**PRDX4 – Peroxiredoxin-4 in Homo sapiens [Q13162] (entries 1 to 251 of 1256)**

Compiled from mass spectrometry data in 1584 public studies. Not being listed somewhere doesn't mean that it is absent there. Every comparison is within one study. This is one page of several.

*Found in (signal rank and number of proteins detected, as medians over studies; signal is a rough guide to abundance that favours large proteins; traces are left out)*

* SEM cells — rank 32 of 8100 (1 study)
* HEK293A cells — rank 25 of 4400 (1 study)
* IMR-90 cells — rank 37 of 7500 (1 study)
* KM12SM cells — rank 44 of 6700 (1 study)
* exocrine pancreas — rank 42 of 5800 (2 studies, 30 to 55)
* iPSC-derived midbrain progenitor cells — rank 54 of 6700 (1 study)
* KM12C cells — rank 59 of 6800 (1 study)
* QBI-293 cells — rank 78 of 7000 (1 study)
* pancreas — rank 53 of 2600 (7 studies, 32 to 660)
* induced hepatocytes — rank 82 of 5900 (1 study)
* prostate cancer organoids — rank 93 of 7100 (1 study)
* SW1463 cells — rank 110 of 8600 (1 study)
* TT cells — rank 120 of 8100 (1 study)
* PSN1 cells — rank 130 of 8900 (1 study)
* KGN cells — rank 95 of 4100 (3 studies, 73 to 120)
* choroid plexus organoids — rank 120 of 6300 (1 study)
* lentoid bodies — rank 140 of 8700 (1 study)
* head and neck squamous cell carcinoma tumor — rank 140 of 9200 (1 study)
* coronary artery smooth muscle cells — rank 100 of 3600 (2 studies, 97 to 100)
* cultured adipocytes — rank 140 of 6000 (1 study)
* Flp-In T-REx 293 cells — rank 160 of 8300 (1 study)
* Huh7 cells (Homo sapiens with Poliovirus) — rank 85 of 1800 (1 study)
* medulla oblongata — rank 110 of 2900 (1 study)
* HEK293T cells (Homo sapiens with Severe acute respiratory syndrome coronavirus 2) — rank 150 of 5200 (1 study)
* Huh7 cells (Homo sapiens with Dengue virus) — rank 93 of 1800 (1 study)
* thoracic aorta — rank 180 of 6800 (1 study)
* patient-derived tumoroids — rank 180 of 6600 (1 study)
* granulosa cells — rank 140 of 4000 (4 studies, 89 to 190)
* NT2-D1 cells — rank 170 of 4800 (1 study)
* trigeminal ganglion — rank 120 of 2300 (1 study)
* LM3 cells — rank 180 of 5300 (1 study)
* dermal fibroblasts — rank 180 of 5300 (10 studies, middle half 110 to 330)
* hepatic stellate cells — rank 200 of 6400 (1 study)
* C-28/I2 cells — rank 150 of 3800 (1 study)
* gastric cancer cell lines — rank 210 of 7500 (1 study)
* bone marrow mesenchymal stromal cells — rank 170 of 4800 (2 studies, 140 to 200)
* DKFZ-BT66 cells — rank 190 of 5700 (1 study)
* mature scar — rank 95 of 1400 (1 study)
* U251 cells — rank 190 of 5400 (3 studies, 180 to 290)
* SaOS-2 cells — rank 210 of 7000 (1 study)
* teratoma — rank 150 of 3400 (1 study)
* exocrine pancreas parenchyma — rank 130 of 2500 (1 study)
* iPSC-derived podocytes — rank 150 of 3400 (1 study)
* RPMI-8226 cells — rank 180 of 4900 (3 studies, 99 to 500)
* pancreatic islets — rank 180 of 4700 (3 studies, 100 to 180)
* hESC-derived organoids — rank 220 of 7200 (1 study)
* hepatocyte-like cells — rank 160 of 3300 (1 study)
* hTERT-BJ-5ta fibroblasts — rank 130 of 2300 (1 study)
* CHLA-266 cells — rank 150 of 2700 (1 study)
* Flp-In 293 cells — rank 250 of 7700 (1 study)
* NT2 cells — rank 230 of 6100 (2 studies, 170 to 280)
* liver sinusoidal endothelial cells — rank 250 of 6800 (1 study)
* Huh7 cells (Homo sapiens with SARS coronavirus) — rank 240 of 6500 (1 study)
* OECM-1 cells — rank 250 of 6700 (1 study)
* endometrium — rank 200 of 4000 (1 study)
* microglia — rank 280 of 7200 (1 study)
* 2102Ep cells — rank 190 of 3200 (1 study)
* EBC-1 cells — rank 240 of 5000 (2 studies, 140 to 330)
* 1411H cells — rank 160 of 2100 (1 study)
* SK-N-BE(2)-C cells — rank 230 of 4700 (1 study)
* MKL-1 cells (Homo sapiens with Merkel cell polyomavirus) — rank 220 of 3900 (1 study)
* primary hepatocytes — rank 240 of 4900 (3 studies, 160 to 730)
* N/TERT-1 keratinocytes — rank 290 of 6900 (1 study)
* pancreatic β-like cell spheroids — rank 170 of 2400 (1 study)
* dental pulp stem cells — rank 230 of 4400 (1 study)
* OV231 cells — rank 300 of 7200 (1 study)
* KYSE-270 cells — rank 320 of 8300 (1 study)
* cholangiocytes — rank 320 of 7500 (1 study)
* cytotrophoblast progenitor cells — rank 200 of 2900 (1 study)
* articular chondrocytes — rank 320 of 7200 (1 study)
* H1975 cells — rank 200 of 3000 (1 study)
* HFF-1 cells (Homo sapiens with Human betaherpesvirus 5) — rank 270 of 5100 (1 study)
* H4 cells — rank 270 of 5100 (1 study)
* MNT-1 cells — rank 280 of 5800 (2 studies, 67 to 500)
* T-REx-293 cells — rank 320 of 7100 (2 studies, 310 to 320)
* OPM-2 cells — rank 340 of 8100 (1 study)
* BT12 cells — rank 190 of 2400 (1 study)
* HEK293 Flp-In cells — rank 360 of 8400 (1 study)
* skin fibroblasts — rank 250 of 3900 (10 studies, middle half 190 to 440)
* HMy2.C1R cells — rank 350 of 7700 (1 study)
* MDA-MB-415 cells — rank 250 of 4000 (1 study)
* PEO1 cells — rank 320 of 6300 (1 study)
* fibroblasts — rank 300 of 5700 (6 studies, 190 to 1700)
* RCC4 cells — rank 320 of 6300 (1 study)
* iPSC-derived endothelial cells — rank 340 of 6700 (1 study)
* HAP1 cells — rank 340 of 7000 (11 studies, middle half 330 to 740)
* Huh7 cells — rank 340 of 6900 (13 studies, middle half 230 to 380)
* Mast97 cells — rank 380 of 8700 (1 study)
* NCH82 cells — rank 210 of 2600 (1 study)
* A549-ACE2 cells (Homo sapiens with Severe acute respiratory syndrome coronavirus 2) — rank 310 of 5700 (3 studies, 290 to 1700)
* KCNR cells — rank 390 of 8700 (1 study)
* liver spheroids — rank 260 of 3700 (2 studies, 88 to 420)
* THP-1 macrophages (Homo sapiens with Vaccinia virus) — rank 360 of 7200 (1 study)
* Huh7 cells (Homo sapiens with Zika virus) — rank 180 of 1800 (1 study)
* testicular peritubular cells — rank 220 of 2600 (2 studies, 190 to 250)
* KKU-100 cells — rank 49 of 130 (1 study)
* SK-N-BE(2) cells — rank 350 of 6600 (2 studies, 290 to 410)
* A549-ACE2 cells (Homo sapiens with Severe acute respiratory syndrome-related coronavirus) — rank 330 of 5700 (1 study)
* articular cartilage — rank 270 of 3800 (2 studies, 140 to 400)
* Huh7 cells (Homo sapiens with Severe acute respiratory syndrome coronavirus 2) — rank 340 of 5900 (2 studies, 320 to 350)
* internal thoracic artery endothelial cells — rank 240 of 3000 (1 study)
* retinal pigment epithelium — rank 370 of 7100 (1 study)
* cardiac fibroblasts — rank 250 of 3200 (2 studies, 230 to 270)
* 1321N1 cells — rank 460 of 11000 (1 study)
* hepatocytes — rank 270 of 3500 (7 studies, 180 to 500)
* HEK293 cells — rank 330 of 5400 (53 studies, middle half 240 to 460)
* amnion — rank 210 of 2100 (1 study)
* gingival fibroblasts (Homo sapiens with Human alphaherpesvirus 1) — rank 330 of 5200 (1 study)
* hepatic progenitor cells — rank 260 of 3400 (1 study)
* Huh7 cells (Homo sapiens with MERS coronavirus) — rank 380 of 6900 (1 study)
* lung tumor — rank 320 of 4700 (5 studies, 240 to 560)
* A549-ACE2 cells — rank 350 of 5700 (3 studies, 310 to 1900)
* HBLAK cells — rank 230 of 2400 (1 study)
* OMM2.3 cells — rank 270 of 3300 (1 study)
* SK-N-SH cells — rank 270 of 3300 (1 study)
* liver — rank 320 of 4700 (21 studies, middle half 240 to 470)
* NCI-H1975 cells — rank 350 of 5500 (2 studies, 310 to 390)
* SK-MEL-28 cells — rank 390 of 7000 (2 studies, 250 to 540)
* brainstem organoids — rank 260 of 3000 (1 study)
* HEK293T cells — rank 340 of 4900 (49 studies, middle half 230 to 700)
* brown adipocytes — rank 260 of 3100 (1 study)
* astrocytes (Homo sapiens with Severe acute respiratory syndrome coronavirus 2) — rank 360 of 5600 (1 study)
* seminal vesicle — rank 200 of 1800 (1 study)
* glioblastoma stem cells — rank 260 of 2900 (2 studies, 190 to 330)
* astrocytes (Homo sapiens with Human immunodeficiency virus 1 with Severe acute respiratory syndrome coronavirus 2) — rank 360 of 5600 (1 study)
* GAMG cells — rank 410 of 7000 (2 studies, 260 to 550)
* MAST109 cells — rank 450 of 8700 (1 study)
* myoblasts (Homo sapiens with Zika virus) — rank 280 of 3300 (1 study)
* iPSC-derived myoblasts — rank 370 of 5700 (1 study)
* BT-549 cells — rank 380 of 5900 (4 studies, 35 to 1600)
* coronary artery endothelial cells — rank 310 of 3900 (4 studies, 290 to 620)
* SU.86.86 cells — rank 440 of 7900 (1 study)
* A549 cells (Homo sapiens with Influenza A virus) — rank 420 of 7100 (4 studies, 13 to 1400)
* MM.1S cells — rank 380 of 5600 (8 studies, middle half 340 to 560)
* acute myeloid leukemia cells — rank 330 of 4300 (1 study)
* Expi293F cells — rank 290 of 3400 (1 study)
* MOLM-13 cells — rank 350 of 4800 (4 studies, 250 to 560)
* embryonic stem cells — rank 420 of 7100 (6 studies, 160 to 1200)
* foreskin fibroblasts — rank 280 of 3000 (3 studies, 170 to 2600)
* 3D bone model — rank 290 of 3300 (1 study)
* vertebral bone marrow — rank 140 of 760 (1 study)
* SCaBER cells — rank 380 of 5400 (1 study)
* synovial fibroblasts — rank 240 of 2200 (3 studies, 160 to 590)
* colorectal tumor — rank 330 of 4000 (5 studies, 38 to 1000)
* VM-Cub-1 cells — rank 250 of 2400 (1 study)
* Ewing sarcoma cells — rank 440 of 7300 (1 study)
* lymphoma cell lines — rank 500 of 9100 (1 study)
* HD-MB03 cells — rank 340 of 4300 (2 studies, 200 to 490)
* sperm — rank 260 of 2600 (9 studies, middle half 240 to 300)
* LP-1 cells — rank 470 of 8100 (1 study)
* LNCaP cells — rank 370 of 5000 (8 studies, middle half 340 to 640)
* SK-N-BE(2) cells (Homo sapiens with Human alphaherpesvirus 3) — rank 390 of 5600 (1 study)
* telencephalic organoids — rank 400 of 5900 (1 study)
* HFF-1 cells — rank 360 of 4700 (4 studies, 330 to 530)
* OMM2.5 cells — rank 310 of 3400 (1 study)
* SK-N-SH cells (Homo sapiens with Japanese encephalitis virus) — rank 300 of 3200 (1 study)
* 22Rv1 cells — rank 380 of 5100 (9 studies, middle half 310 to 600)
* PLB-985 cells — rank 410 of 5900 (1 study)
* meibomian gland carcinoma cells — rank 330 of 3800 (1 study)
* SW620 cells — rank 380 of 5000 (6 studies, 22 to 1600)
* KG-1 cells — rank 420 of 6000 (1 study)
* JHOC-5 cells — rank 440 of 6900 (2 studies, 380 to 510)
* iPSC-derived cardiac cells — rank 440 of 6800 (1 study)
* Kasumi-1 cells — rank 360 of 4500 (3 studies, 320 to 1200)
* pancreatic tumor — rank 380 of 5100 (4 studies, 330 to 510)
* Tig120 fibroblasts — rank 320 of 3500 (1 study)
* glioma stem cells — rank 450 of 7000 (3 studies, 370 to 490)
* pancreatic stroma — rank 240 of 2000 (1 study)
* pancreatic cancer cells — rank 430 of 6300 (3 studies, 360 to 530)
* myoblasts — rank 280 of 2700 (2 studies, 280 to 290)
* trophectoderm stem cells — rank 300 of 3000 (1 study)
* LS180 cells — rank 580 of 11000 (1 study)
* Calu-3 cells — rank 480 of 7400 (2 studies, 320 to 640)
* blood outgrowth endothelial cells — rank 510 of 8300 (1 study)
* SU-DIPGXIII cells — rank 280 of 2600 (1 study)
* brain microvascular endothelial cells — rank 390 of 4900 (5 studies, 210 to 760)
* HFF-1 cells (Homo sapiens with Monkeypox virus) — rank 310 of 3000 (1 study)
* KG-1a cells — rank 430 of 6000 (1 study)
* bone marrow mesenchymal stem cells — rank 350 of 4000 (3 studies, 100 to 1200)
* stem cell-derived cerebral organoids — rank 420 of 5600 (1 study)
* pancreatic ductal adenocarcinoma xenograft (Homo sapiens with Mus musculus) — rank 300 of 2800 (1 study)
* brain organoids (Homo sapiens with Oropouche virus) — rank 410 of 5200 (1 study)
* HepG2 cells — rank 440 of 6000 (20 studies, middle half 260 to 500)
* cerebral organoids — rank 420 of 5400 (9 studies, middle half 300 to 770)
* H4 neuroglioma cells — rank 330 of 3500 (1 study)
* BE(2)-C cells — rank 420 of 5400 (2 studies, 250 to 590)
* Huh7 xenograft tumor (Homo sapiens with Mus musculus) — rank 380 of 4400 (1 study)
* endometrial stromal cells — rank 200 of 1300 (1 study)
* Mono-Mac-6 cells — rank 450 of 6000 (1 study)
* H1688 cells — rank 270 of 2200 (1 study)
* IGROV1 cells — rank 420 of 5200 (1 study)
* SF188 cells — rank 300 of 2800 (1 study)
* LS1034 cells — rank 510 of 7900 (1 study)
* SK-N-SH cells (Homo sapiens with West Nile virus) — rank 330 of 3200 (1 study)
* Hs68 cells — rank 200 of 1200 (1 study)
* iPSC-derived cardiomyocytes — rank 400 of 4600 (8 studies, middle half 300 to 530)
* pheochromocytoma cells — rank 360 of 3600 (1 study)
* WI-38 cells — rank 300 of 2500 (1 study)
* MFM223 and MDA-MB-231 cells — rank 500 of 6900 (1 study)
* lung adenocarcinoma cells — rank 450 of 5600 (3 studies, 390 to 680)
* liver endothelial cells — rank 550 of 8400 (1 study)
* iPSC-derived skeletal muscle cells — rank 210 of 1200 (1 study)
* ovarian tumor — rank 520 of 7300 (3 studies, 520 to 630)
* lung alveoli — rank 250 of 1700 (1 study)
* HUVEC — rank 490 of 6300 (6 studies, 390 to 660)
* induced pluripotent stem cells — rank 510 of 7000 (20 studies, middle half 390 to 780)
* H1299 cells — rank 530 of 7300 (3 studies, 160 to 1000)
* 293T cells — rank 450 of 5400 (2 studies, 310 to 600)
* Calu-3 cells (Homo sapiens with Severe acute respiratory syndrome coronavirus 2) — rank 530 of 7400 (4 studies, 300 to 2300)
* BPH1 cells — rank 250 of 1600 (1 study)
* tonsil — rank 370 of 3600 (2 studies, 310 to 440)
* SiHa cells — rank 240 of 1400 (1 study)
* mesenchymal stem cells — rank 430 of 4800 (4 studies, 230 to 3700)
* HepAD38 cells — rank 420 of 4400 (1 study)
* pancreatic cancer cell lines — rank 370 of 3500 (1 study)
* bone marrow stromal cells — rank 340 of 2800 (2 studies, 320 to 350)
* abdominal aorta — rank 160 of 600 (1 study)
* OVSAHO cells — rank 450 of 5000 (1 study)
* prostate tumor xenograft — rank 250 of 1500 (1 study)
* iPSC-derived cardiomyocyte differentiation culture — rank 420 of 4400 (1 study)
* A549 cells (Homo sapiens with Severe acute respiratory syndrome coronavirus 2) — rank 410 of 4100 (4 studies, 260 to 820)
* bile duct — rank 340 of 2800 (2 studies, 230 to 450)
* HL-60 cells — rank 440 of 4600 (6 studies, 200 to 1100)
* EA.hy926 cells — rank 580 of 7900 (2 studies, 310 to 840)
* endothelial colony forming cells — rank 600 of 8300 (1 study)
* BT40 cells — rank 450 of 4600 (1 study)
* NCI-H1650 cells — rank 380 of 3300 (1 study)
* MCF7-TR cells — rank 230 of 1300 (1 study)
* A549 cells — rank 520 of 6200 (31 studies, middle half 370 to 810)
* pluripotent stem cells — rank 490 of 5600 (1 study)
* cardiac endothelial cells — rank 600 of 8400 (1 study)
* hepatocyte spheroids — rank 370 of 3200 (3 studies, 230 to 380)
* platelets — rank 370 of 3100 (7 studies, 220 to 540)
* bone marrow plasma cells — rank 470 of 4900 (2 studies, 11 to 920)
* ES-2 cells — rank 460 of 4800 (1 study)
* temporal artery — rank 430 of 4200 (1 study)
* CuFi-5 cells — rank 400 of 3700 (1 study)
* MelJuSo cells — rank 480 of 5000 (2 studies, 420 to 530)
* pancreatic tumor epithelium — rank 380 of 3200 (1 study)
* colon mucosa — rank 410 of 3700 (4 studies, 320 to 540)
* PC-3 and PC-3M cells — rank 340 of 2600 (1 study)
* pericytes — rank 540 of 6500 (1 study)
* rectal cancer — rank 430 of 4000 (1 study)
* U937 cells — rank 500 of 5400 (6 studies, 340 to 2100)
* iPSC-derived astrocytes — rank 560 of 6800 (4 studies, 420 to 740)
* iPSC-derived midbrain dopaminergic neurons — rank 560 of 6800 (2 studies, 500 to 620)
* iPS cells — rank 390 of 3400 (5 studies, 290 to 710)
* skull — rank 440 of 4200 (2 studies, 230 to 650)
* PC-3 cells — rank 520 of 5800 (10 studies, middle half 420 to 690)
* semen — rank 240 of 1300 (2 studies)
* MM6 cells — rank 530 of 5900 (1 study)